## Sus scrofa XP_020951826.1 (small nuclear ribonucleoprotein Sm D1 isoform X2)

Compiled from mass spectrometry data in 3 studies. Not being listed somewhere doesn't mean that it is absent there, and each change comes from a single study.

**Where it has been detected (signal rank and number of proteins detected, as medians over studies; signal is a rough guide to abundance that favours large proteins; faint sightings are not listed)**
muscle satellite cells  no. 550 of 2700 (1 study)
skeletal muscle (thigh)  no. 910 of 1700 (1 study)
skeletal muscle (upper arm)  no. 900 of 1600 (1 study)
skeletal muscle  no. 960 of 1800 (2 studies, 950 to 960)
heart  no. 1200 of 1700 (1 study)